**gamma-Glutamylcitrulline**

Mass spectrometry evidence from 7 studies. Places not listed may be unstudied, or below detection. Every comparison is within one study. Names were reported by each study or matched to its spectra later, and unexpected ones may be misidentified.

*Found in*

blood plasma (Mus musculus) — 3 studies
blood serum (Homo sapiens) — 2 studies
latex (Hevea brasiliensis) — 1 study
blood plasma (Homo sapiens) — 1 study
blood serum (Homo sapiens with Plasmodium falciparum) — 1 study
cultured cells (Porphyromonas gingivalis) — 1 study

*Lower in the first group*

Plasmodium falciparum malaria vs before infection — serum of children — 1.8-fold (n=99)
moderate COVID-19 vs SARS-CoV-2 negative — serum of patients tested for SARS-CoV-2 — 1.8-fold (n=15)
severe COVID-19 vs SARS-CoV-2 negative — serum of patients tested for SARS-CoV-2 — 2.2-fold (n=15)